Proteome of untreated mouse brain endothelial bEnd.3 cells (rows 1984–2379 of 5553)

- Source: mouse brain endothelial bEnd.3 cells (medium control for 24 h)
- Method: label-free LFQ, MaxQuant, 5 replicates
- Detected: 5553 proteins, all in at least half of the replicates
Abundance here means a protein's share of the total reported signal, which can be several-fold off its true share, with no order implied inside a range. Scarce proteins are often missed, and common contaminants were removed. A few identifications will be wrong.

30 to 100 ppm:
Aatf (Protein AATF); Abcf3 (ATP-binding cassette sub-family F member 3); Abhd11 (sn-1-specific diacylglycerol lipase ABHD11); Abhd6 (Monoacylglycerol lipase ABHD6); Abi3 (ABI gene family member 3); Abraxas2 (BRISC complex subunit Abraxas 2); Acad10 (Acyl-CoA dehydrogenase family member 10); Acsl4 (Long-chain-fatty-acid--CoA ligase 4); Ada (Adenosine deaminase); Adarb1 (Double-stranded RNA-specific editase 1).
Adnp (Activity-dependent neuroprotector homeobox protein); Adrm1 (Proteasomal ubiquitin receptor ADRM1); Agfg1 (Arf-GAP domain and FG repeat-containing protein 1); Agpat1 (1-acyl-sn-glycerol-3-phosphate acyltransferase alpha); Akap13 (A-kinase anchor protein 13); Akap8 (A-kinase anchor protein 8); Akt1 (RAC-alpha serine/threonine-protein kinase); Aldh4a1 (Delta-1-pyrroline-5-carboxylate dehydrogenase, mitochondrial); Anapc5 (Anaphase-promoting complex subunit 5); Ankle2 (Ankyrin repeat and LEM domain-containing protein 2).
Ankmy2 (Ankyrin repeat and MYND domain-containing protein 2); Apaf1 (Apoptotic protease-activating factor 1); Apip (Methylthioribulose-1-phosphate dehydratase); Apmap (Adipocyte plasma membrane-associated protein); Apool (MICOS complex subunit Mic27); Aqp1 (Aquaporin-1); Aqr (RNA helicase aquarius); Arap3 (Arf-GAP with Rho-GAP domain, ANK repeat and PH domain-containing protein 3); Arfgap1 (ADP-ribosylation factor GTPase-activating protein 1); Arfgef2 (Brefeldin A-inhibited guanine nucleotide-exchange protein 2).
Arhgap25 (Rho GTPase-activating protein 25); Arhgap27 (Rho GTPase-activating protein 27); Arhgef12 (Rho guanine nucleotide exchange factor 12); Arhgef15 (Rho guanine nucleotide exchange factor 15); Arl3 (ADP-ribosylation factor-like protein 3); Asap2 (Arf-GAP with SH3 domain, ANK repeat and PH domain-containing protein 2); Asl (Argininosuccinate lyase); Atad3a (ATPase family AAA domain-containing protein 3A); Atp5if1 (ATPase inhibitor, mitochondrial); Atp6v1f (V-type proton ATPase subunit F).
Atp6v1g1 (V-type proton ATPase subunit G 1); Atxn2 (Ataxin-2); Aven (Cell death regulator Aven); Babam1 (BRISC and BRCA1-A complex member 1); Bag5 (BAG family molecular chaperone regulator 5); Baiap2 (BAR/IMD domain-containing adapter protein 2); Bcar1 (Breast cancer anti-estrogen resistance protein 1); Bccip (BRCA2 and CDKN1A-interacting protein); Bckdk (Branched-chain alpha-ketoacid dehydrogenase kinase); Bcr (Breakpoint cluster region protein).
Bpnt2 (Golgi-resident adenosine 3',5'-bisphosphate 3'-phosphatase); Brd4 (Bromodomain-containing protein 4); Brk1 (Protein BRICK1); Bud31 (Protein BUD31 homolog); Camk1 (Calcium/calmodulin-dependent protein kinase type 1); Camk2g (Calcium/calmodulin-dependent protein kinase type II subunit gamma); Cbl (E3 ubiquitin-protein ligase CBL); Ccdc22 (Coiled-coil domain-containing protein 22); Ccdc93 (Coiled-coil domain-containing protein 93); Cd63 (CD63 antigen).
Cdc73 (Parafibromin); Cdk2 (Cyclin-dependent kinase 2); Cdk4 (Cyclin-dependent kinase 4); Cdk6 (Cyclin-dependent kinase 6); Celsr3 (Cadherin EGF LAG seven-pass G-type receptor 3); Cemip2 (Cell surface hyaluronidase); Cers2 (Ceramide synthase 2); Cers5 (Ceramide synthase 5); Cert1 (Ceramide transfer protein); Cfdp1 (Craniofacial development protein 1).
Chmp2a (Charged multivesicular body protein 2a); Chmp2b (Charged multivesicular body protein 2b); Chmp3 (Charged multivesicular body protein 3); Chtop (Chromatin target of PRMT1 protein); Clpp (ATP-dependent Clp protease proteolytic subunit, mitochondrial); Cnot9 (CCR4-NOT transcription complex subunit 9); Cnpy3 (Protein canopy homolog 3); Cobll1 (Cordon-bleu protein-like 1); Cog2 (Conserved oligomeric Golgi complex subunit 2); Cog5 (Conserved oligomeric Golgi complex subunit 5).
Commd9 (COMM domain-containing protein 9); Cops8 (COP9 signalosome complex subunit 8); Cox7a2 (Cytochrome c oxidase subunit 7A2, mitochondrial); Cpsf1 (Cleavage and polyadenylation specificity factor subunit 1); Cryz (Quinone oxidoreductase); Csrp3 (Cysteine and glycine-rich protein 3); Cstf1 (Cleavage stimulation factor subunit 1); Cstf3 (Cleavage stimulation factor subunit 3); Ctc1 (CST complex subunit CTC1); Ctcf (Transcriptional repressor CTCF).
Ctps2 (CTP synthase 2); Cul4a (Cullin-4A); Cux1 (Homeobox protein cut-like 1); Cyb5r1 (NADH-cytochrome b5 reductase 1); Dag1 (Dystroglycan 1); Dcp1a (mRNA-decapping enzyme 1A); Dctn3 (Dynactin subunit 3); Dctn4 (Dynactin subunit 4); Ddx27 (Probable ATP-dependent RNA helicase DDX27); Ddx56 (Probable ATP-dependent RNA helicase DDX56).
Denr (Density-regulated protein); Dhfr (Dihydrofolate reductase); Dhodh (Dihydroorotate dehydrogenase (quinone), mitochondrial); Diaph2 (Protein diaphanous homolog 2); Dip2a (Disco-interacting protein 2 homolog A); Dnajb1 (DnaJ homolog subfamily B member 1); Dnajb4 (DnaJ homolog subfamily B member 4); Dnajc5 (DnaJ homolog subfamily C member 5); Dnajc8 (DnaJ homolog subfamily C member 8); Dnajc9 (DnaJ homolog subfamily C member 9).
Dnm3 (Dynamin-3); Drap1 (Dr1-associated corepressor); Dus3l (tRNA-dihydrouridine(47) synthase [NAD(P)(+)]-like); Ebp (3-beta-hydroxysteroid-Delta(8),Delta(7)-isomerase); Ece1 (Endothelin-converting enzyme 1); Edf1 (Endothelial differentiation-related factor 1); Efl1 (Elongation factor-like GTPase 1); Eif2ak2 (Interferon-induced, double-stranded RNA-activated protein kinase); Eif2b1 (Translation initiation factor eIF2B subunit alpha); Elac2 (Zinc phosphodiesterase ELAC protein 2).
Elovl1 (Very long chain fatty acid elongase 1); Emc2 (ER membrane protein complex subunit 2); Eml4 (Echinoderm microtubule-associated protein-like 4); Ephb4 (Ephrin type-B receptor 4); Exoc1 (Exocyst complex component 1); Exoc5 (Exocyst complex component 5); Exoc8 (Exocyst complex component 8); Fam91a1 (Protein FAM91A1); Fcsk (L-fucose kinase); Fdps (Farnesyl pyrophosphate synthase).
Fhl2 (Four and a half LIM domains protein 2); Fip1l1 (Pre-mRNA 3'-end-processing factor FIP1); Fmr1 (Fragile X messenger ribonucleoprotein 1); Fnta (Protein farnesyltransferase/geranylgeranyltransferase type-1 subunit alpha); Ftsj3 (pre-rRNA 2'-O-ribose RNA methyltransferase FTSJ3); Fundc2 (FUN14 domain-containing protein 2); Gba1 (Lysosomal acid glucosylceramidase); Gbp7 (Guanylate-binding protein 7); Gemin5 (Gem-associated protein 5); Get4 (Golgi to ER traffic protein 4 homolog).
Gga1 (ADP-ribosylation factor-binding protein GGA1); Gid8 (Glucose-induced degradation protein 8 homolog); Gimap4 (GTPase IMAP family member 4); Gimap8 (GTPase IMAP family member 8); Glyr1 (Cytokine-like nuclear factor N-PAC); Gmppa (Mannose-1-phosphate guanylyltransferase regulatory subunit alpha); Gmpr2 (GMP reductase 2); Golga4 (Golgin subfamily A member 4); Golph3 (Golgi phosphoprotein 3); Grb10 (Growth factor receptor-bound protein 10).
Gsdmd (Gasdermin-D); Gsk3b (Glycogen synthase kinase-3 beta); Gstz1 (Maleylacetoacetate isomerase); Gtf2e2 (General transcription factor IIE subunit 2); Gtf2f1 (General transcription factor IIF subunit 1); Gys1 (Glycogen [starch] synthase, muscle); Hagh (Hydroxyacylglutathione hydrolase, mitochondrial); Hbs1l (HBS1-like protein); Hddc2 (5'-deoxynucleotidase HDDC2); Heatr3 (HEAT repeat-containing protein 3).
Heatr5b (HEAT repeat-containing protein 5B); Hectd4 (HECT domain E3 ubiquitin protein ligase 4); Helz2 (3'-5' exoribonuclease HELZ2); Hexa (Beta-hexosaminidase subunit alpha); Hexb (Beta-hexosaminidase subunit beta); Hid1 (Protein HID1); Hint2 (Adenosine 5'-monophosphoramidase HINT2); Hmgb3 (High mobility group protein B3); Hnrnph2 (Heterogeneous nuclear ribonucleoprotein H2); Hras (GTPase HRas).
Htra2 (Serine protease HTRA2, mitochondrial); Htt (Huntingtin); Idi1 (Isopentenyl-diphosphate Delta-isomerase 1); Ik (Protein Red); Ints1 (Integrator complex subunit 1); Irf3 (Interferon regulatory factor 3); Iscu (Iron-sulfur cluster assembly enzyme ISCU); Ist1 (IST1 homolog); Itga2 (Integrin alpha-2); Jag1 (Protein jagged-1).
Kank2 (KN motif and ankyrin repeat domain-containing protein 2); Kif13b (Kinesin-like protein); Kpna6 (Importin subunit alpha-7); Lamb2 (Laminin subunit beta-2); Lamc1 (Laminin subunit gamma-1); Lamtor1 (Ragulator complex protein LAMTOR1); Lamtor3 (Ragulator complex protein LAMTOR3); Larp4 (La-related protein 4); Larp4b (La-related protein 4B); Las1l (Ribosomal biogenesis protein LAS1L).
Lmf2 (Lipase maturation factor 2); Lpcat1 (Lysophosphatidylcholine acyltransferase 1); Lrrc32 (Transforming growth factor beta activator LRRC32); Lrrc47 (Leucine-rich repeat-containing protein 47); Lrrfip1 (Leucine-rich repeat flightless-interacting protein 1); Lsm3 (U6 snRNA-associated Sm-like protein LSm3); Lsm4 (U6 snRNA-associated Sm-like protein LSm4); Luzp1 (Leucine zipper protein 1); Lypla2 (Acyl-protein thioesterase 2); Lzic (Protein LZIC).
Man1a1 (Mannosyl-oligosaccharide 1,2-alpha-mannosidase IA); Man2c1 (Alpha-mannosidase 2C1); Mapk14 (Mitogen-activated protein kinase 14); Mapre3 (Microtubule-associated protein RP/EB family member 3); Micu1 (Calcium uptake protein 1, mitochondrial); Mix23 (Protein MIX23); Mob4 (MOB-like protein phocein); Mocs3 (Adenylyltransferase and sulfurtransferase MOCS3); Mospd2 (Motile sperm domain-containing protein 2); Mri1 (Methylthioribose-1-phosphate isomerase).
Mrpl39 (Large ribosomal subunit protein mL39); Mrpl46 (Large ribosomal subunit protein mL46); Mrps22 (Small ribosomal subunit protein mS22); Mrps27 (Small ribosomal subunit protein mS27); Mrps30 (Large ribosomal subunit protein mL65); Mrtfb (Myocardin-related transcription factor B); Mrto4 (mRNA turnover protein 4 homolog); Msh2 (DNA mismatch repair protein Msh2); Msto1 (Protein misato homolog 1); Mtmr2 (Phosphatidylinositol-3,5-bisphosphate 3-phosphatase MTMR2).
Mtor (Serine/threonine-protein kinase mTOR); Mycbp (c-Myc-binding protein); Mydgf (Myeloid-derived growth factor); Myo9b (Unconventional myosin-IXb); Nagk (N-acetyl-D-glucosamine kinase); Nceh1 (Neutral cholesterol ester hydrolase 1); Ncoa5 (Nuclear receptor coactivator 5); Nde1 (Nuclear distribution protein nudE homolog 1); Ndrg1 (Protein NDRG1); Ndufa13 (NADH dehydrogenase [ubiquinone] 1 alpha subcomplex subunit 13).
Ndufa5 (NADH dehydrogenase [ubiquinone] 1 alpha subcomplex subunit 5); Ndufa8 (NADH dehydrogenase [ubiquinone] 1 alpha subcomplex subunit 8); Ndufb11 (NADH dehydrogenase [ubiquinone] 1 beta subcomplex subunit 11, mitochondrial); Ndufb6 (NADH dehydrogenase [ubiquinone] 1 beta subcomplex subunit 6); Ndufb8 (NADH dehydrogenase [ubiquinone] 1 beta subcomplex subunit 8, mitochondrial); Ndufs4 (NADH dehydrogenase [ubiquinone] iron-sulfur protein 4, mitochondrial); Ndufs6 (NADH dehydrogenase [ubiquinone] iron-sulfur protein 6, mitochondrial); Ndufs7 (NADH dehydrogenase [ubiquinone] iron-sulfur protein 7, mitochondrial); Nectin2 (Nectin-2); Nedd4l (E3 ubiquitin-protein ligase NEDD4-like).
Nek9 (Serine/threonine-protein kinase Nek9); Nfkb1 (Nuclear factor NF-kappa-B p105 subunit); Nhlrc2 (NHL repeat-containing protein 2); Nif3l1 (NIF3-like protein 1); Nmt2 (Glycylpeptide N-tetradecanoyltransferase 2); Nub1 (NEDD8 ultimate buster 1); Nup188 (Nucleoporin NUP188); Nup35 (Nucleoporin NUP35); Nup58 (Nucleoporin p58/p45); Nup88 (Nuclear pore complex protein Nup88).
Osbpl8 (Oxysterol-binding protein-related protein 8); Ostc (Oligosaccharyltransferase complex subunit OSTC); P3h1 (Prolyl 3-hydroxylase 1); Pacs1 (Phosphofurin acidic cluster sorting protein 1); Pccb (Propionyl-CoA carboxylase beta chain, mitochondrial); Pcm1 (Pericentriolar material 1 protein); Pcnp (PEST proteolytic signal-containing nuclear protein); Pdcd6 (Programmed cell death protein 6); Pde12 (2',5'-phosphodiesterase 12); Pdhx (Pyruvate dehydrogenase protein X component, mitochondrial).
Pes1 (Pescadillo homolog); Pex19 (Peroxisomal biogenesis factor 19); Pfdn4 (Prefoldin subunit 4); Pgpep1 (Pyroglutamyl-peptidase 1); Phf20l1 (PHD finger protein 20-like protein 1); Piezo1 (Piezo-type mechanosensitive ion channel component 1); Pik3r4 (Phosphoinositide 3-kinase regulatory subunit 4); Pin4 (Peptidyl-prolyl cis-trans isomerase NIMA-interacting 4); Pip4k2c (Phosphatidylinositol 5-phosphate 4-kinase type-2 gamma); Pkn2 (Serine/threonine-protein kinase N2).
Pmm2 (Phosphomannomutase 2); Polr2h (DNA-directed RNA polymerases I, II, and III subunit RPABC3); Polr2m (Polymerase (RNA) II (DNA directed) polypeptide M); Ppfia1 (Ppfia1 protein); Ppig (Peptidyl-prolyl cis-trans isomerase G); Ppil1 (Peptidyl-prolyl cis-trans isomerase-like 1); Ppox (Protoporphyrinogen oxidase); Ppp1cc (Serine/threonine-protein phosphatase PP1-gamma catalytic subunit); Ppp1r12c (Protein phosphatase 1 regulatory subunit 12C); Ppp1r13l (RelA-associated inhibitor).
Ppp1r18 (Phostensin); Ppp4r1 (Serine/threonine-protein phosphatase 4 regulatory subunit 1); Prp4k (Serine/threonine-protein kinase PRP4 homolog); Ptcd3 (Small ribosomal subunit protein mS39); Ptprm (Receptor-type tyrosine-protein phosphatase mu); Pus1 (Pseudouridylate synthase 1 homolog); Pxdn (Peroxidasin homolog); Rab35 (Ras-related protein Rab-35); Rab5a (Ras-related protein Rab-5A); Rab8a (Ras-related protein Rab-8A).
Rab8b (Ras-related protein Rab-8B); Rabgap1 (Rab GTPase-activating protein 1); Rabggta (Geranylgeranyl transferase type-2 subunit alpha); Ralb (Ras-related protein Ral-B); Rap2b/Rap2a (Ras-related protein Rap-2b); Rapgef1 (CRK SH3-binding GNRP); Rasa1 (Ras GTPase-activating protein 1); Rbx1 (E3 ubiquitin-protein ligase RBX1); Rfc2 (Replication factor C subunit 2); Rftn1 (Raftlin).
Rgl2 (Ral guanine nucleotide dissociation stimulator-like 2); Rheb (GTP-binding protein Rheb); Rhot1 (Mitochondrial Rho GTPase 1); Rin1 (Ras and Rab interactor 1); Ripk1 (Receptor-interacting serine/threonine-protein kinase 1); Rnps1 (RNA-binding protein with serine-rich domain 1); Rock1 (Rho-associated protein kinase 1); Rpa1 (Replication protein A 70 kDa DNA-binding subunit); Rraga/Rragb (Ras-related GTP-binding protein A); RtcA (RNA 3'-terminal phosphate cyclase).
Rtn1 (Reticulon-1); Rufy1 (RUN and FYVE domain-containing protein 1); Sbds (Ribosome maturation protein SBDS); Scaf4 (SR-related and CTD-associated factor 4); Scamp1 (Secretory carrier-associated membrane protein 1); Scrib (Protein scribble homolog); Scyl2 (SCY1-like protein 2); Sec62 (Translocation protein SEC62); Septin10 (Septin-10); Septin8 (Septin-8).
Sfr1 (Swi5-dependent recombination DNA repair protein 1 homolog); Shc1 (SHC-transforming protein 1); Shroom2 (Protein Shroom2); Skic3 (Superkiller complex protein 3); Slc12a7 (Solute carrier family 12 member 7); Slc25a10 (Mitochondrial dicarboxylate carrier); Smarcd2 (SWI/SNF-related matrix-associated actin-dependent regulator of chromatin subfamily D member 2); Snrpb2 (U2 small nuclear ribonucleoprotein B''); Snw1 (SNW domain-containing protein 1); Sox17 (Transcription factor SOX-17).
Spag7 (Sperm-associated antigen 7); Spcs1 (Signal peptidase complex subunit 1); Spcs2 (Signal peptidase complex subunit 2); Sptlc2 (Serine palmitoyltransferase 2); Sqstm1 (Sequestosome-1); Srsf11 (Serine and arginine-rich splicing factor 11); Stag2 (Cohesin subunit SA-2); Stam (Signal transducing adapter molecule 1); Stau1 (Double-stranded RNA-binding protein Staufen homolog 1); Stim1 (Stromal interaction molecule 1).
Stk3 (Serine/threonine-protein kinase 3); Stom (Stomatin); Stx7 (Syntaxin-7); Sun1 (SUN domain-containing protein 1); Supt6h (Transcription elongation factor SPT6); Supv3l1 (ATP-dependent RNA helicase SUPV3L1, mitochondrial); Sypl1 (Synaptophysin-like protein 1); Tanc1 (Protein TANC1); Taok1 (Serine/threonine-protein kinase TAO1); Tapbp (Tapasin).
Tars2 (Threonine--tRNA ligase, mitochondrial); Tax1bp3 (Tax1-binding protein 3); Tbc1d1 (TBC1 domain family member 1); Tbc1d15 (TBC1 domain family member 15); Tbl1x (F-box-like/WD repeat-containing protein TBL1X); Tbl3 (Transducin beta-like protein 3); Tcof1 (Treacle protein); Tfg (TFG protein); Tgfbr2 (TGF-beta receptor type-2); Thoc6 (THO complex subunit 6 homolog).
Tm9sf2 (Transmembrane 9 superfamily member 2); Tmem87a (Transmembrane protein 87A); Tmx1 (Thioredoxin-related transmembrane protein 1); Tmx4 (Thioredoxin-related transmembrane protein 4); Tns2 (Tensin-2); Tomm20 (Mitochondrial import receptor subunit TOM20 homolog); Trip10 (Cdc42-interacting protein 4); Ttc12 (Tetratricopeptide repeat protein 12); Ttc9 (Tetratricopeptide repeat protein 9A); Tulp3 (Tubby-related protein 3).
Uba5 (Ubiquitin-like modifier-activating enzyme 5); Ube2g1 (Ubiquitin-conjugating enzyme E2 G1); Ube4b (Ubiquitin conjugation factor E4 B); Ubfd1 (Ubiquitin domain-containing protein UBFD1); Ubl4a (Ubiquitin-like protein 4A); Ubr1 (E3 ubiquitin-protein ligase UBR1); Ubxn7 (UBX domain-containing protein 7); Uck2 (Uridine-cytidine kinase 2); Ufl1 (E3 UFM1-protein ligase 1); Ugp2 (UTP--glucose-1-phosphate uridylyltransferase).
Uprt (Uracil phosphoribosyltransferase homolog); Urb1 (Nucleolar pre-ribosomal-associated protein 1); Usp10 (Ubiquitin carboxyl-terminal hydrolase 10); Usp24 (Ubiquitin carboxyl-terminal hydrolase 24); Vps45 (Vacuolar protein sorting-associated protein 45); Vti1b (Vesicle transport through interaction with t-SNAREs homolog 1B); Washc2 (WASH complex subunit 2); Wdr18 (WD repeat-containing protein 18); Wdr36 (WD repeat domain 36); Wdr37 (WD repeat-containing protein 37).
Wdr43 (WD repeat-containing protein 43); Wdr6 (tRNA (34-2'-O)-methyltransferase regulator WDR6); Yipf5 (Protein YIPF5); Zfpl1 (Zinc finger protein-like 1); Znf638 (Zinc finger protein 638); Zranb2 (Zinc finger Ran-binding domain-containing protein 2).